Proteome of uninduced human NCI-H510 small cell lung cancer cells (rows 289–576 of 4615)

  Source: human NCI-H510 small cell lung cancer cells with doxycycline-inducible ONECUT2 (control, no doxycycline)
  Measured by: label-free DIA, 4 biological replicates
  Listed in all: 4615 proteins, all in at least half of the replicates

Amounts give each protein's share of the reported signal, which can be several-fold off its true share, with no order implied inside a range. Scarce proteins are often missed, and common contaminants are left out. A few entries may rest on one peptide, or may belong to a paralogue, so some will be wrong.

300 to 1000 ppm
ABCE1 [P61221]; ABCF1 [Q8NE71]; ACTBL2 [Q562R1]; ACTR3 [P61158]; ADRM1 [Q16186]; AGPS [O00116]; AIP [O00170]; AK1 [P00568]; AKR1B1 [P15121]; ALDH1B1 [P30837]; ALDH3A2 [P51648]; ANP32A [P39687]; ANP32B [Q92688]; ANXA5 [P08758]; ARCN1 [P48444].
ARHGDIA [P52565]; ARL3 [P36405]; ARPC3 [O15145]; ATP2A3 [Q93084]; ATP5ME [P56385]; ATP5MG [O75964]; ATP5PB [P24539]; ATP5PD [O75947]; ATP6V1B2 [P21281]; BANF1 [O75531]; BAZ1B [Q9UIG0]; BLMH [Q13867]; CAPN1 [P07384]; CAPRIN1 [Q14444]; CAPZA1 [P52907].
CBR1 [P16152]; CBS [P35520]; CBX3 [Q13185]; CCAR1 [Q8IX12]; CCT4 [P50991]; CDC37 [Q16543]; CHCHD3 [Q9NX63]; CHD4 [Q14839]; CNDP2 [Q96KP4]; CNPY2 [Q9Y2B0]; COLGALT1 [Q8NBJ5]; COPB1 [P53618]; COPB2 [P35606]; CORO1B [Q9BR76]; CORO1C [Q9ULV4].
COX4I1 [P13073]; CPE [P16870]; CPSF1 [Q10570]; CPSF6 [Q16630]; CPSF7 [Q8N684]; CRABP2 [P29373]; CSRP1 [P21291]; CTNNB1 [P35222]; CTPS1 [P17812]; CTSC [P53634]; CUTA [O60888]; DCTN2 [Q13561]; DCXR [Q7Z4W1]; DDAH1 [O94760]; DDX18 [Q9NVP1].
DDX23 [Q9BUQ8]; DDX27 [Q96GQ7]; DDX39A [O00148]; DDX50 [Q9BQ39]; DDX6 [P26196]; DNAJA2 [O60884]; DNASE2 [O00115]; DPYSL5 [Q9BPU6]; DSTN [P60981]; DTYMK [P23919]; EBNA1BP2 [Q99848]; ECI1 [P42126]; EFHD2 [Q96C19]; EIF2S2 [P20042]; EIF3E [P60228].
EIF3F [O00303]; EIF3I [Q13347]; EIF4A1 [P60842]; EIF4H [Q15056]; EPCAM [P16422]; EZR [P15311]; FABP5 [Q01469]; FARSA [Q9Y285]; FAU [P62861]; FKBP1A [P62942]; FKBP3 [Q00688]; FUBP3 [Q96I24]; G3BP1 [Q13283]; GDI1 [P31150]; GET3 [O43681].
GFPT1 [Q06210]; GNL2 [Q13823]; GNS [P15586]; GOT2 [P00505]; GPI [P06744]; H1-10 [Q92522]; H2AC21 [Q8IUE6]; HINT1 [P49773]; HMGB1 [P09429]; HMGN2 [P05204]; HNRNPH2 [P55795]; HSD17B10 [Q99714]; HSP90AA2P [Q14568]; HSPA4 [P34932]; HUWE1 [Q7Z6Z7].
HYOU1 [Q9Y4L1]; IDH1 [O75874]; IMPA1 [P29218]; IQGAP1 [P46940]; iRT; ITGB5 [P18084]; JUP [P14923]; KDM1A [O60341]; KIF1A [Q12756]; KIF5B [P33176]; LAMP1 [P11279]; LANCL1 [O43813]; LAP3 [P28838]; LRRC47 [Q8N1G4]; MAPRE1 [Q15691].
MLEC [Q14165]; MRPL12 [P52815]; MTCH2 [Q9Y6C9]; MTHFD1L [Q6UB35]; MTREX [P42285]; MYBBP1A [Q9BQG0]; MYG1 [Q9HB07]; MYH10 [P35580]; MYL6 [P60660]; MYO1B [O43795]; NASP [P49321]; NCOA5 [Q9HCD5]; NDUFV1 [P49821]; NDUFV2 [P19404]; NIPSNAP1 [Q9BPW8].
NUDT21 [O43809]; OAT [P04181]; PAK2 [Q13177]; PC [P11498]; PCBD1 [P61457]; PCMT1 [P22061]; PDCD11 [Q14690]; PELP1 [Q8IZL8]; PFAS [O15067]; PGAM1 [P18669]; PGK1 [P00558]; PGLS [O95336]; PHB2 [Q99623]; PLOD1 [Q02809]; PMPCB [O75439].
POLR2A [P24928]; POLR2B [P30876]; POR [P16435]; PPAT [Q06203]; PPIL1 [Q9Y3C6]; PPP1CB [P62140]; PPP5C [P53041]; PRDX4 [Q13162]; PRMT1 [Q99873]; PSMA4 [P25789]; PSMA5 [P28066]; PSMB1 [P20618]; PSMB2 [P49721]; PSMB3 [P49720]; PSMC3 [P17980].
PSMD14 [O00487]; PSMD5 [Q16401]; PSME2 [Q9UL46]; PTMS [P20962]; PTPN1 [P18031]; PYCR2 [Q96C36]; RAB14 [P61106]; RAB21 [Q9UL25]; RAB33B [Q9H082]; RAE1 [P78406]; RANBP1 [P43487]; RANBP2 [P49792]; RANGAP1 [P46060]; RBBP4 [Q09028]; RCC1 [P18754].
RECQL [P46063]; RNH1 [P13489]; RPL10 [P27635]; RPL13A [P40429]; RPL18 [Q07020]; RPL18A [Q02543]; RPL21 [P46778]; RPL32 [P62910]; RPL36 [Q9Y3U8]; RPL38 [P63173]; RPL7 [P18124]; RPL9 [P32969]; RPS10 [P46783]; RPS15 [P62841]; RPS24 [P62847].
RRP9 [O43818]; SARNP [P82979]; SARS1 [P49591]; SART3 [Q15020]; SEC22B [O75396]; SEPTIN7 [Q16181]; SERPINB5 [P36952]; SERPINH1 [P50454]; SF3A3 [Q12874]; SF3B6 [Q9Y3B4]; SHMT2 [P34897]; SLC25A24 [Q6NUK1]; SLIRP [Q9GZT3]; SMARCB1 [Q12824]; SMARCC1 [Q92922].
SNRPA1 [P09661]; SNRPD2 [P62316]; SNRPE [P62304]; SNRPF [P62306]; SNRPGP15/SNRPG [A8MWD9]; SRI [P30626]; SRP9 [P49458]; SRSF11 [Q05519]; SSBP1 [Q04837]; STRAP [Q9Y3F4]; STRBP [Q96SI9]; SUCLG1 [P53597]; TARDBP [Q13148]; TBL3 [Q12788]; TCERG1 [O14776].
TIGAR [Q9NQ88]; TIMM44 [O43615]; TLN1 [Q9Y490]; TMED9 [Q9BVK6]; TMSB4X [P62328]; TMX1 [Q9H3N1]; TOMM70 [O94826]; TOP2B [Q02880]; TPR [P12270]; TRIP13 [Q15645]; TUBA4A [P68366]; TUBB4A [P04350]; TUBB6 [Q9BUF5]; TXNDC17 [Q9BRA2]; U2AF2 [P26368].
UBA2 [Q9UBT2]; UBE2M [P61081]; UBTF [P17480]; USP5 [P45974]; VDAC2 [P45880]; VIL1 [P09327]; VPS35 [Q96QK1]; WDR1 [O75083]; XPO1 [O14980]; XRN2 [Q9H0D6]; YBX1 [P67809]; YWHAH [Q04917]; ZMPSTE24 [O75844].

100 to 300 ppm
ACACA [Q13085]; ARPC2 [O15144]; CANX [P27824]; CCT5 [P48643]; COX6B1 [P14854]; CSNK2B [P67870]; DSG2 [Q14126]; ECPAS [Q5VYK3]; EIF3D [O15371]; GART [P22102]; GTF3C1 [Q12789]; HMGN1 [P05114]; HNRNPL [P14866]; IGF2BP3 [O00425]; KATNAL2 [Q8IYT4]; MARCKSL1 [P49006]; MRPL13 [Q9BYD1]; MTA2 [O94776]; MYDGF [Q969H8]; PAFAH1B2 [P68402]; PDCD4 [Q53EL6]; PFN2 [P35080]; PLOD3 [O60568]; PPID [Q08752]; PRPF4 [O43172]; RPL35 [P42766]; RPLP1 [P05386].
RRM1 [P23921]; TP53BP1 [Q12888]; TTLL12 [Q14166]; TUBB1 [Q9H4B7]; VPS29 [Q9UBQ0]; VPS4B [O75351]; ZNF326 [Q5BKZ1]; ZNF706 [Q9Y5V0].